NOLC1 Nucleolar and coiled-body phosphoprotein 1 in Gallus gallus

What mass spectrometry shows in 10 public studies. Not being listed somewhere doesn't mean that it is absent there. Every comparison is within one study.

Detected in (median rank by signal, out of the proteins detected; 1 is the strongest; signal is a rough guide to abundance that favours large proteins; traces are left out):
- chondrogenic micromass culture: rank 540 of 5900 (1 study)
- bursa of Fabricius (Gallus gallus with Reticuloendotheliosis virus): rank 1100 of 5600 (1 study)
- DT40 cells: rank 1100 of 5100 (2 studies, 820 to 1300)
- midbrain: rank 1400 of 5800 (1 study)
- embryonic fibroblasts: rank 1300 of 2300 (1 study)
- brain: rank 2500 of 6300 (1 study)
- liver: rank 3100 of 5300 (1 study)

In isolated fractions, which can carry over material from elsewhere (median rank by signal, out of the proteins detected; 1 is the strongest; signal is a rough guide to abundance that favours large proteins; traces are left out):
- DT40 cells, chromatin: rank 91 of 4200 (1 study)

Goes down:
- day 15 vs day 1 of chondrogenic culture — chondrogenic micromass cultures from chicken embryonic limb bud chondroprogenitor cells — 2.3× (n=3)
- day 6 vs day 1 of chondrogenic culture — chondrogenic micromass cultures from chicken embryonic limb bud chondroprogenitor cells — 4.3× (n=3)

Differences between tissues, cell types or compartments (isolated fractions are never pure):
- migrasomes (collagen) vs cell body — Gallus gallus embryo cells — 3.7× lower (n=3)
- migrasomes (trypsin) vs cell body — Gallus gallus embryo cells — 4.6× lower (n=2)

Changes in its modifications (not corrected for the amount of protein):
- S478+S479 phosphorylation (A0A1D5PUU2): 4 h incubation at 37.8 °C vs diapause — chicken embryos (blastoderm) — 1.6× higher (n=3)
- S568+S569+S570 phosphorylation (A0A1D5PUU2): 4 h incubation at 37.8 °C vs diapause — chicken embryos (blastoderm) — 1.5× higher (n=3)
- S640 phosphorylation (A0A1D5PUU2): 4 h incubation at 37.8 °C vs diapause — chicken embryos (blastoderm) — 1.6× lower (n=3)
- T596 phosphorylation (A0A1D5PUU2): cold storage at 16 °C for 1 day vs fresh — chicken embryos (blastoderm) — 2.2× lower (n=3)
- T596 phosphorylation (A0A1D5PUU2): diapause (cold storage at 16 °C for about a week) vs fresh — chicken embryos (blastoderm) — 2.3× lower (n=3)